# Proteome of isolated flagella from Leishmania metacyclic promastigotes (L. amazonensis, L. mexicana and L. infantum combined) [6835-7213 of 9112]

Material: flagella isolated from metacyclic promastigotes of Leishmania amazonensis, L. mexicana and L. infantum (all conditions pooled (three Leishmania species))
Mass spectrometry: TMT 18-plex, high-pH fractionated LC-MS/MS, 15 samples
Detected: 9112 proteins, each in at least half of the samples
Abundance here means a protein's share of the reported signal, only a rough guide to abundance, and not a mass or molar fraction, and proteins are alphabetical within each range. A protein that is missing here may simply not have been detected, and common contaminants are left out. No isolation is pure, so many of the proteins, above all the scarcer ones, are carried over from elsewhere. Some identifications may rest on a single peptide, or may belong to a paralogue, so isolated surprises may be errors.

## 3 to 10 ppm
symbol	accession	description
200	200	
A0A0R6XPH7	A0A0R6XPH7	Uncharacterized protein
A0A0R6Y3L4	A0A0R6Y3L4	Cyclase family protein
A0A6B7PLH3	A0A6B7PLH3	Heat-shock protein hsp70
AAT1.3	A4HJ09	Amino acid transporter aATP11
CGC20_10450	A0A3S7X6X6	Phosphate transport (Pho88) family protein
CGC20_10805	A0A504YD03	WD domain, G-beta repeat family protein
CGC20_1460	A0A504WYA1	ThiF family protein
CGC20_16320	A0A504XY38	Hypothetical_protein_conserved
CGC20_1785	A0A504XP66	Hypothetical_protein_conserved
CGC20_17975	A0A504XRV5	Uncharacterized protein
CGC20_19065	A0A504XL24	Galactose oxidase, central domain family protein
CGC20_19190	A0A504XL05	A distinct subfamily of CDD/CDA-like deaminases protein
CGC20_23325	A0A3S5H636	ABC1 family protein
CGC20_23820	A0A3Q8IHN7	Uncharacterized protein
CGC20_23845	A0A504X5E4	Hypothetical_protein_conserved
CGC20_24245	A0A504XX69	Hypothetical_protein_conserved
CGC20_24545	A0A504XXD9	NUDIX domain family protein
CGC20_25205	A0A504XTV0	Thioesterase family protein
CGC20_26185	A0A504WYM6	COP9 signalosome complex subunit 2
CGC20_26930	A0A504XV07	DNA-directed RNA polymerase subunit beta
CGC20_27610	A0A504X793	Inosine triphosphate pyrophosphatase
CGC20_28095	A0A504XAN1	Hypothetical_protein_conserved
CGC20_29210	A0A504X868	Hypothetical_protein_conserved
CGC20_29720	A0A504X0E1	Phosphatidylinositol-4-phosphate 5-Kinase family protein
CGC20_29795	A0A3Q8IGV1	Dolichol-phosphate mannosyltransferase subunit 1
CGC20_30485	A0A504XXB0	Rab-GTPase-TBC domain family protein
CGC20_30930	A0A3Q8I937	Hypothetical_protein_conserved
CGC20_31105	A0A504WT44	Integral membrane protein
CGC20_31935	A0A504XHF4	Hypothetical_protein_conserved
CGC20_32035	A0A504XHH5	WD domain, G-beta repeat family protein
CGC20_34530	A0A504XEF1	Uncharacterized protein
CGC20_3495	A0A504X373	ABC transporter family protein
CGC20_37845	A0A504Y2A4	Ring finger domain family protein
CGC20_8320	A0A504X704	Hypothetical_protein_conserved
CGC20_8640	A0A504X0L8	PAP2 family protein
CGC20_9190	A0A3S7WVB1	Hypothetical_protein_conserved
CGC21_0565	E9B9M9	AP-3 complex subunit delta
CGC21_10005	E9BAY4	Uncharacterized protein
CGC21_10755	E9BN79	Component of IIS longevity pathway SMK-1 family protein
CGC21_11755	E9BMM4	Uncharacterized protein
CGC21_13130	A0A3Q8INJ9	Uncharacterized protein
CGC21_1380	A0A3S7WTL0	Nucleoside Transporter family protein
CGC21_1485	A0A504XIX2	Putative HEAT repeat protein family protein
CGC21_16605	A0A504XUL0	Uncharacterized protein
CGC21_17575	A0A504XMZ4	ABC transporter transmembrane region family protein
CGC21_22415	A0A504Y072	Replication protein A subunit
CGC21_23710	A0A504XG26	BT1 family protein
CGC21_24745	A0A504Y132	diacylglycerol kinase (ATP)
CGC21_2520	A0A504XRV3	K Homology domain-containing protein
CGC21_26300	E9BQZ7	Endonuclease/Exonuclease/phosphatase family protein
CGC21_27245	A0A504WY75	Non-specific serine/threonine protein kinase
CGC21_29485	E9BEL8	rRNA biogenesis protein-like protein
CGC21_29620	E9BEI4	RING-type domain-containing protein
CGC21_32270	A0A504WZA4	KATNIP domain-containing protein
CGC21_34900	A0A3Q8IFL1	Rubisco LSMT substrate-binding family protein
CGC21_34995	A0A504XCT0	Transmembrane 9 superfamily member
CGC21_35875	A0A504XBV6	J domain-containing protein
CGC21_37000	A0A504X211	PH domain family protein
CGC21_37935	A0A3Q8IM92	Expression-site associated gene (ESAG3), putative
CGC21_4115	A0A3S5H712	META domain containing protein, putative
CGC21_6975	A0A504X6F8	tRNA wybutosine-synthesizing protein 4
CGC21_8495	E9BHI8	Uncharacterized protein
CGC21_8595	A0A504WVQ9	NAD binding domain of 6-phosphogluconate dehydrogenase family protein
CGC21_8965	A0A504WZM1	Cytochrome c oxidase assembly protein
CGC21_9320	A0A504XGN1	RNA helicase
CGC21_9910	A0A504X7R0	Integral membrane protein
CUR178_00348	A0A836G5A0	CCZ1/INTU/HSP4 first Longin domain-containing protein
CUR178_01074	A0A836G3T7	Ubiquitin-like 1-activating enzyme E1A
CUR178_01170	A0A836KBH5	T-complex protein 1 subunit eta
CUR178_03635	A0A836GIX1	Guanine nucleotide-binding protein subunit beta-like protein
CUR178_03738	A0A836G6B4	DNA-directed RNA polymerase III subunit RPC3
CUR178_04358	A0A836KQX3	ATP pyrophosphate-lyase
CUR178_05135	A0A836G8R3	Uncharacterized protein
CUR178_05570	A0A836KUU7	Vesicle transport v-SNARE N-terminal domain-containing protein
CUR178_05780	A0A836GSQ4	Phosphoglycerate kinase
CUR178_06144	A0A836H5V5	Uncharacterized protein
CUR178_06204	A0A836GRT3	UmuC domain-containing protein
CUR178_06710	A0A836HJW2	DUF7623 domain-containing protein
CUR178_06880	A0A836HWL0	tRNA pseudouridine(55) synthase
CUR178_07529	A0A836HZX3	Arginine N-methyltransferase, type III
G5K	A0A0R6Y3I5	Glutamate 5-kinase
GH5_01923	A0A836IF20	Transmembrane protein
GH5_02629	A0A836ICL4	
GH5_05749	A0A836HUJ9	phosphoglucomutase (alpha-D-glucose-1,6-bisphosphate-dependent)
GLF	A4HXP6	UDP-galactopyranose mutase
JIQ42_01578	A0A836HSI0	Coiled-coil flagellar protein, move backward only 2
JIQ42_01884	A0A836HZ84	Uncharacterized protein
JIQ42_03054	A0A836HVE1	Archaic translocase outer mitochondrial membrane 46 kDa subunit
JIQ42_03526	A0A836HPM6	Polyribonucleotide 5'-hydroxyl-kinase Clp1 P-loop domain-containing protein
JIQ42_03776	A0A836HBW3	5-histidylcysteine sulfoxide synthase
JIQ42_05278	A0A836L817	phosphoglucomutase (alpha-D-glucose-1,6-bisphosphate-dependent)
JIQ42_05647	A0A836IK66	Midasin
JIQ42_06072	A0A836IH84	Stealth protein CR3 conserved region 3 domain-containing protein
JIQ42_06157	A0A836I1B5	RecQ-mediated genome instability protein 1
JIQ42_07497	A0A836IIS2	Actin-like protein
L8530.06	Q9GRN0	Uncharacterized protein L8530.06
LBRM2904_05.0790	A0A3P3YXT6	tRNA 4-demethylwyosine synthase (AdoMet-dependent)
LBRM2904_21.1820	A0A3P3Z6C1	RNA helicase
LBRM2904_22.0820	A0A3P3Z6P4	Hypothetical_protein
LBRM2904_23.1550	A0A3P3Z7J4	Lathosterol_oxidase-like_protein
LBRM2904_25.0830	A0A3P3Z8C3	Hypothetical_protein
LBRM2904_29.0110	A0A3P3ZBA7	Small_GTP-binding_protein
LBRM_21_0590	A4HBQ0	Uncharacterized protein
LBRM_22_1570	A4HCK7	Uncharacterized protein
LBRM_33_0140	A4HL50	Trans-splicing factor
LBRM_35_5270	A4HQ18	Cilia- and flagella-associated protein 58 central coiled coil domain-containing protein
LDBPK_060480	E9B8Q8	ATP-NAD kinase-like protein
LDBPK_120920	E9BB74	Serine peptidase, Clan SC, Family S9D
LDBPK_160940	E9BCU7	Snf7, putative
LDBPK_171430	E9BDG5	Ubiquitin-like domain-containing protein
LDBPK_200800	E9BEM7	Tubulin--tyrosine ligase-like protein 5
LdCL_080005600	A0A3S5H626	Zinc finger motif, C2HC5-type/ASCH domain containing protein, putative
LdCL_150007200	A0A3Q8IIK6	CFA20 domain-containing protein
LdCL_150009500	A0A3S7WTC9	Uncharacterized protein
LdCL_190014100	A0A3S5H763	Pteridine transporter, putative
LdCL_220005600	A0A3S5H7A4	Transcription factor-like protein
LdCL_280025700	A0A3Q8IEP9	Divalent cation transporter, putative
LdCL_320031700	A0A3S5H7S5	Hypothetical_protein
LdCL_320037400	A0A3Q8IFP0	Uncharacterized protein
LdCL_330015300	A0A3S7X6H6	Integral membrane protein
LdCL_340021200	A0A3S5H7W5	D-isomer specific 2-hydroxyacid dehydrogenase-protein
LdCL_350035400	A0A3S7X9P9	Uncharacterized protein
LdCL_350036100	A0A3Q8IVD1	Uncharacterized protein
LdCL_350054000	A0A3Q8IJX6	Uncharacterized protein
LDHU3_19.0010	A0A6J8F9B9	Qb-SNARE_protein_putative/GeneDB:LmjF.19.0010
LDHU3_21.1900	A0A6J8FEB0	PB1_domain_containing_protein_putative/Pfam:PF005 64
LDHU3_24.0260	A0A6J8FCD0	Protein_kinase_putative/GeneDB:LmjF.24.0230
LDHU3_31.2170	A0A6J8FLQ6	Hypothetical_protein_conserved
LDHU3_34.4860	A0A6J8FMK5	non-specific serine/threonine protein kinase
LDHU3_36.4520	A0A6J8FU97	Peptidyl-prolyl cis-trans isomerase
LgM4147LRVhigh.30.01691.00840	A0A1E1J4I3	Phosphoglycerate kinase
LgM4147LRVhigh.31.01820.00280	A0A1E1J559	PIN domain-containing protein
LgM4147LRVhigh.33.01991.00170	A0A1E1J4W9	GYF domain-containing protein
LgM4147LRVhigh.35.02230.00550	A0A1E1J725	Ubiquitin-like protein, putative
LINF_020005900	A0A6L0WHK8	Hypothetical_protein_-_conserved
LINF_060012200	A0A6L0WQ84	Hypothetical_protein_-_conserved
LINF_100011700	A0A6L0WU57	Hypothetical_protein_-_conserved
LINF_130015800	A0A6L0WMR8	Hypothetical_protein_-_conserved
LINF_130016600	A0A6L0WNR0	Calmodulin_-_putative
LINF_140015700	A0A6L0WSY8	RNA uridylyltransferase
LINF_160011100	A0A6L0WX17	Dihydroorotase_-_putative
LINF_160021400	A0A6L0X8N3	Endoplasmic_reticulum_oxidoreductin_-_putative
LINF_170017600	A0A6L0XCP5	Hydrolase-like_protein
LINF_180010300	A0A6L0X5L7	Tubulin_cofactor_C_domain-containing_protein_RP2_-_putative
LINF_190005900	A0A6L0XA86	Clathrin_light_chain_-_putative
LINF_190007900	A0A6L0XBL9	Hypothetical_protein
LINF_210015700	A0A6L0XI27	Domain_of_uncharacterized_function_(DUF4042 )/HEAT-like_repeat_-_putative
LINF_220017100	A0A6L0XGB6	Cytoplasmic_dynein_1_heavy_chain_(DYNC1H1)_-_puta tive
LINF_230017000	A0A6L0XE39	beta-fructofuranosidase
LINF_240027400	A0A6L0XEX9	Hypothetical_protein_-_conserved
LINF_250010800	A0A6L0XRB5	DnaJ_domain_containing_protein_-_putative
LINF_260008400	A0A6L0XFH0	Inosine-uridine_preferring_nucleoside_hydrolase_-_putative
LINF_260010800	A0A6L0XQW6	Protein_of_uncharacterized_function_(DUF525)_-_pu tative
LINF_260025600	A0A6L0XGU9	Hypothetical_protein_-_conserved
LINF_290008900	A0A6L0XUR3	RNA_binding_protein_-_putative
LINF_290021000	A0A6L0XV17	Hypothetical_protein_-_conserved
LINF_290027100	A0A6L0XUT1	Protein farnesyltransferase/geranylgeranyltransferase type-1 subunit alpha
LINF_300016100	A0A6L0XJN0	Mitochondrial_carrier_protein-like_protein
LINF_300024100	A0A6L0XJW4	Succinyl-CoA:3-ketoacid-coenzyme A transferase
LINF_300026700	A0A6L0XUW1	Protein_kinase_-_putative
LINF_300042700	A0A6L0XWL1	Protein_of_uncharacterized_function_(DUF3808 )/Tetratricopeptide_repeat_-_putative
LINF_310019100	A0A6L0XQS9	Hypothetical_protein_-_conserved
LINF_310034400	A0A6L0XW84	Serine/threonine-protein phosphatase
LINF_320014800	A0A6L0XLD5	V-type proton ATPase subunit a
LINF_340009100	A0A6L0XZA0	Hypothetical_protein_-_conserved
LINF_350011300	A0A6L0Y135	Hypothetical_protein_-_conserved
LINF_350052900	A0A6L0XQV5	Hsp70_protein_-_putative
LinJ28.1900	A4I3R0	Probable methylthioribulose-1-phosphate dehydratase
LINJ_03_0550	E9AG46	Putative quinone oxidoreductase
LINJ_07_0930	A4HTA8	Phosphoacetylglucosamine mutase
LINJ_11_0270	A4HUT9	NADH-cytochrome b5 reductase-like protein
LINJ_11_0590	A4HUW9	mRNA (guanine-N(7))-methyltransferase
LINJ_13_1380	A4HVU2	Putative mitogen-activated protein kinase 7
LINJ_17_0410	A4HXA3	Cytidine deaminase-like protein
LINJ_19_0610	A4HY82	Uncharacterized protein
LINJ_21_0960	A4HZM5	Methionine aminopeptidase 2
LINJ_25_2200	A4I1R0	KIF-binding protein
LINJ_29_2140	A4I4Q9	Putative serine/threonine protein kinase
LINJ_30_0300	A4I524	Uncharacterized protein
LINJ_34_2120	A4IA14	Uncharacterized protein
LMJF_04_0130	Q9N856	Surface antigen-like protein
LMJF_09_1160	Q4QHQ9	RRM domain-containing protein
LMJF_13_1390	Q4QG15	Metallo-beta-lactamase domain-containing protein
LMJF_20_1140	Q4QCT2	Protein YIF1
LMJF_22_1190	Q4QBM8	glutathione-specific gamma-glutamylcyclotransferase
LMJF_22_1340	Q4QBL3	Protein arginine methyltransferase NDUFAF7
LMJF_22_1620	Q4QBI5	Abnormal spindle-like microcephaly-associated protein ASH domain-containing protein
LMJF_26_0660	Q4Q9C8	protein disulfide-isomerase
LMJF_27_0820	E9AD59	Carbohydrate-binding/sugar hydrolysis domain-containing protein
LMJF_28_0780	Q4Q8J1	RNA uridylyltransferase
LMJF_28_1300	Q4Q8D6	RING-type domain-containing protein
LMJF_28_2920	Q4Q7X0	Telomeric single stranded DNA binding POT1/Cdc13 domain-containing protein
LMJF_31_1260	Q4Q6D7	Dynein heavy chain coiled coil stalk domain-containing protein
LMJF_32_3300	Q4Q4U2	Putative chaperone protein DNAj
LMJF_33_0190	Q4Q4K4	Uncharacterized protein
LMJF_34_2080	Q4Q2Z3	Uncharacterized protein
LMJF_35_2250	E9AF49	Autophagy-related protein 2
LMJF_36_0750	Q4Q201	Uncharacterized protein
LMJF_36_3620	Q4Q156	EF-hand domain-containing protein
LMJF_36_5820	Q4Q0H9	Mkiaa0324 protein-like protein
LMJF_36_6910	Q4Q063	CCT-theta
LMXM_01_0130	E9AJ99	Uncharacterized protein
LMXM_01_0810	E9AJG7	Putative calcium/potassium channel (CAKC)
LMXM_02_0320	E9AJJ5	Putative ribosomal RNA processing protein
LMXM_03_0170	E9AJQ2	Uncharacterized protein
LMXM_03_0500	E9AJT3	Phosphate transporter
LMXM_04_0940	E9AK75	Chaperone protein DNAj
LMXM_04_1000	E9AK82	Putative chloride channel protein
LMXM_05_0180	E9AKC2	Dihydrolipoamide acetyltransferase component of pyruvate dehydrogenase complex
LMXM_05_0560	E9AKG2	MSP domain-containing protein
LMXM_05_0700	E9AKH6	Uncharacterized protein
LMXM_07_0950	E9ALB2	Dynein heavy chain
LMXM_08_0410	E9AMC0	Uncharacterized protein
LMXM_08_29_1630	E9ALQ8	Putative Zn-finger domain protein
LMXM_08_29_1660	E9ALQ5	Uncharacterized protein
LMXM_09_0200	E9AML9	Uncharacterized protein
LMXM_09_0420	E9AMP3	Putative tyrosine phosphatase
LMXM_09_1330	E9AMY5	Uncharacterized protein
LMXM_10_0150	E9AN21	Uncharacterized protein
LMXM_10_0260	E9AN36	COPI associated protein
LMXM_11_0460	E9ANJ2	Uncharacterized protein
LMXM_11_0930	E9ANN7	Uncharacterized protein
LMXM_12_0560	E9ANY4	Uncharacterized protein
LMXM_13_0050	E9AP39	Ribonuclease
LMXM_13_0620	E9AP86	Uncharacterized protein
LMXM_14_0050	E9APJ9	Cyclic nucleotide-binding domain-containing protein
LMXM_14_0480	E9APP2	Amastin-like surface protein-like protein
LMXM_14_1210	E9APW8	FCP1 homology domain-containing protein
LMXM_14_1350	E9APY3	Uncharacterized protein
LMXM_14_1410	E9APY9	non-specific serine/threonine protein kinase
LMXM_15_0160	E9AQ13	C3H1-type domain-containing protein
LMXM_16_0180	E9AQH5	Uncharacterized protein
LMXM_17_0460	E9AR15	J domain-containing protein
LMXM_17_0620	E9AR31	ACB domain-containing protein
LMXM_17_1375	E9ARB1	Uncharacterized protein
LMXM_17_1420	E9ARB6	Uncharacterized protein
LMXM_18_0380	E9ARH5	Uncharacterized protein
LMXM_18_0770	E9ARL4	PDZ domain-containing protein
LMXM_19_0360	E9ARY8	Protein kinase domain-containing protein
LMXM_19_0750	E9AS27	Methyltransferase type 11 domain-containing protein
LMXM_19_1610	E9ASB4	Protein kinase domain-containing protein
LMXM_19_1620	E9ASB5	Putative potassium voltage-gated channel
LMXM_20_0870	E9AUM5	ATP-dependent RNA helicase
LMXM_20_0920	E9AUN0	AATF leucine zipper-containing domain-containing protein
LMXM_20_0990	E9AUN7	Uncharacterized protein
LMXM_20_1390	E9AUS8	Uncharacterized protein
LMXM_20_1690	E9AUV0	Soluble n-ethylmaleimide sensitive factor,putative
LMXM_21_0460	E9AV13	Uncharacterized protein
LMXM_21_1450	E9AVC9	Methyltransferase-like protein
LMXM_23_0100	E9AW10	Methyltransferase domain-containing protein
LMXM_23_0120	E9AW12	BEACH domain-containing protein
LMXM_23_0990	E9AWB1	BAR domain-containing protein
LMXM_23_1620	E9AW64	Uncharacterized protein
LMXM_23_1700	E9AWG7	Methyltransferase domain-containing protein
LMXM_24_1700	E9AX15	Uncharacterized protein
LMXM_25_0150	E9AX91	Uncharacterized protein
LMXM_25_1960	E9AXS8	acylphosphatase
LMXM_25_2290	E9AXW3	RING-type E3 ubiquitin transferase
LMXM_26_0280	E9AY10	Uncharacterized protein
LMXM_26_1410	E9AYC0	J domain-containing protein
LMXM_26_2190	E9AYJ9	ADP-ribosylation factor-like protein
LMXM_26_2300	E9AYL0	Uncharacterized protein
LMXM_26_2360	E9AYL7	Putative sec1 family transport protein
LMXM_26_2550	E9AYN6	Uncharacterized protein
LMXM_26_2660	E9AYP7	BRCT domain-containing protein
LMXM_27_0580	E9AYV9	Uncharacterized protein
LMXM_27_0730	E9AYX4	Putative reductase
LMXM_27_0830	E9AYY5	Uncharacterized protein
LMXM_27_2305	E9AZD7	Uncharacterized protein
LMXM_28_0490	E9AZL0	Putative propionyl-coa carboxylase beta chain
LMXM_28_1270	E9AZU6	J domain-containing protein
LMXM_28_1700	E9AZY9	Uncharacterized protein
LMXM_28_1990	E9B018	Leucine rich repeat protein
LMXM_29_1970	E9B0W7	Uncharacterized protein
LMXM_29_2260	E9B0Z9	Phospholipid-transporting ATPase
LMXM_30_0400	E9B1J1	Putative calpain-like protein
LMXM_30_2100	E9B209	Uncharacterized protein
LMXM_30_2550	E9B254	Ig-like domain-containing protein
LMXM_30_2880	E9B287	Putative aldehyde reductase
LMXM_30_3170	E9B2B8	Nodulin-like domain-containing protein
LMXM_31_0110	E9B2D1	Putative mitochondrial carrier protein
LMXM_31_1270	E9B2Q2	CRAL-TRIO domain-containing protein
LMXM_31_3600	E9B3E0	Tubulin-specific chaperone A
LMXM_31_3890	E9B3G7	Cysteine protease
LMXM_32_0500	E9B3M8	HD domain-containing protein
LMXM_32_1250	E9B3W0	Mitochondrial RNA binding protein
LMXM_32_2120	E9B450	HIT-type domain-containing protein
LMXM_32_2620	E9B4A2	Signal recognition particle receptor subunit beta
LMXM_32_2890	E9B4D0	GPI-anchored surface protein
LMXM_33_0070	E9B4H3	Cytochrome c peroxidase, mitochondrial
LMXM_33_0830	E9B4Q4	Putative 25 Kd elongation factor 1-beta
LMXM_33_0920	E9B4R3	Uncharacterized protein
LMXM_33_2600	E9B551	Putative acyl-CoA binding protein
LMXM_33_3540	E9B5E3	Uncharacterized protein
LMXM_34_0860	E9B5W6	Cytochrome c domain-containing protein
LMXM_34_1420	E9B621	Putative peroxisome targeting signal 1 receptor
LMXM_34_1570	E9B635	Methyltransferase type 11 domain-containing protein
LMXM_34_1610	E9B639	Transmembrane protein
LMXM_34_1700	E9B648	Putative RNA 3'-terminal phosphate cyclase
LMXM_34_2130	E9B692	Uncharacterized protein
LMXM_34_2490	E9B6C8	Uncharacterized protein
LMXM_34_4810	E9B709	BRCT domain-containing protein
LMXM_36_0290	E9ASE6	Uncharacterized protein
LMXM_36_0590	E9ASH9	Uncharacterized protein
LMXM_36_1200	E9ASP0	Mannosyltransferase
LMXM_36_2190	E9ASZ6	Uncharacterized protein
LMXM_36_2520	E9AT29	Small nuclear RNA-activating protein
LMXM_36_2700	E9AT48	Uncharacterized protein
LMXM_36_4140	E9ATJ7	Amastin-like protein
LMXM_36_5040	E9ATT8	Bacterial transferase hexapeptide (Six repeats)
LMXM_36_6140	E9AU49	Uncharacterized protein
LMXM_36_6250	E9AU60	Putative small G-protein
LMXM_36_6840	E9AUB9	EF-hand domain-containing protein
LPMP_131430	A0A088RL70	Ras-like small GTPase, putative
LPMP_150290	A0A088RLG4	Uncharacterized protein
LPMP_201080	A0A088RP60	Mitochondrial ATP-dependent zinc metallopeptidase, putative
LPMP_210210	A0A088RPU0	RNA-binding protein, putative
LPMP_262460	A0A088RVR2	GRIP domain-containing protein
LPMP_331820	A0A088RZN5	Mitochondrial RNA binding complex 1 subunit, putative
LPMP_343090	A0A088S2X9	Uncharacterized protein
LPMP_356060	A0A088S513	Acireductone synthase
LSCM1_00592	A0A836KG82	C-CAP/cofactor C-like domain-containing protein
LSCM1_02147	A0A836KC23	Uncharacterized protein
LSCM1_02200	A0A836H1F7	N-terminal region of Chorein, a TM vesicle-mediated sorter family protein
LSCM1_02271	A0A836KDC4	Uncharacterized protein
LSCM1_02419	A0A836K9N5	Protein-serine/threonine kinase
LSCM1_02888	A0A836KMZ5	40S ribosomal protein S15
LSCM1_03626	A0A836GEU0	NACHT domain-containing protein
LSCM1_04736	A0A836GCK4	SMC hinge domain-containing protein
LSCM1_05154	A0A836G9I1	Transmembrane protein
LSCM1_05426	A0A836HHS3	mRNA 5'-phosphatase
LSCM1_05518	A0A836HCA1	Protein kinase domain-containing protein
LSCM1_05951	A0A836GZF3	Uncharacterized protein
LSCM1_06264	A0A836KRZ9	Vacuolar protein-sorting-associated protein 36
LSCM1_06319	A0A836HAJ8	RNA uridylyltransferase
LSCM1_07257	A0A836KUH1	Uncharacterized protein
LSCM1_07461	A0A836KUI4	Uncharacterized protein
LSCM4_00667	A0A836K6S2	Small G-protein
LSCM4_01767	A0A836HD11	non-specific serine/threonine protein kinase
LSCM4_03794	A0A836KHQ5	LIM zinc-binding domain-containing protein
LSCM4_04883	A0A836HT39	Uncharacterized protein
LSCM4_05501	A0A836KKX2	Transketolase
LSCM4_05906	A0A836HEH7	Mitochondrial RNA binding complex 1 subunit
LSCM4_06234	A0A836H6J9	C2 domain-containing protein
LtaPh_0300900	A0A640K7V6	Cytochrome c oxidase assembly protein, putative
LtaPh_0507600	A0A640K9M2	Vta1/callose synthase N-terminal domain-containing protein
LtaPh_0605500	A0A640K9X6	Zinc finger PHD-type domain-containing protein
LtaPh_0703000	A0A640K8M9	Leucine-rich repeat-containing protein 51
LtaPh_0808051	A0A640KAP1	AAA domain (Dynein-related subfamily)/von Willebrand factor type A domain containing protein, putative
LtaPh_1106600	A0A640KAE4	Uncharacterized protein
LtaPh_1800100	A0A640KEI5	Kinetoplast polyadenylation/uridylation factor 1
LtaPh_2423100	A0A640KNP8	Uncharacterized protein
LtaPh_2522900	A0A640KHX7	Uncharacterized protein
LtaPh_2625600	A0A640KQ04	Uncharacterized protein
LtaPh_2714000	A0A640KL91	arginine--tRNA ligase
LtaPh_2809700	A0A640KL81	Uncharacterized protein
LtaPh_2902100	A0A640KRW4	Uncharacterized protein
LtaPh_2905600	A0A640KMR9	Exonuclease domain-containing protein
LtaPh_3006300	A0A640KN04	Uncharacterized protein
LtaPh_3018100	A0A640KM26	Protein kinase, putative
LtaPh_3029100	A0A640KNH9	Mitogen-activated protein kinase 5, putative
LtaPh_3108861	A0A640KUB9	Uncharacterized protein
LtaPh_3129800	A0A640KNE9	Uncharacterized protein
LtaPh_3133900	A0A640KNL5	RIIa domain-containing protein
LtaPh_3136300	A0A640KNZ4	FAD dependent oxidoreductase domain-containing protein
LtaPh_3216900	A0A640KP67	mannose-6-phosphate isomerase
LtaPh_3326500	A0A640KRI7	FCP1 homology domain-containing protein
LtaPh_3428800	A0A640KTK7	DM10 domain-containing protein
LtaPh_3429400	A0A640KRI2	Uncharacterized protein
LtaPh_3430400	A0A640KXZ0	Uncharacterized protein
LtaPh_3435900	A0A640KTS5	H(+)-transporting two-sector ATPase
LtaPh_3523100	A0A640KT09	Uncharacterized protein
LtaPh_3553300	A0A640KUX3	HECT domain-containing protein
LtaPh_3618000	A0A640KU09	MORN repeat-containing protein
MKK6	Q0PKV6	mitogen-activated protein kinase kinase
NT4	E2FHN9	Nucleobase transporter
Q25329	Q25329	Heat shock protein 70
Q9TWP0	Q9TWP0	Cysteine protease group B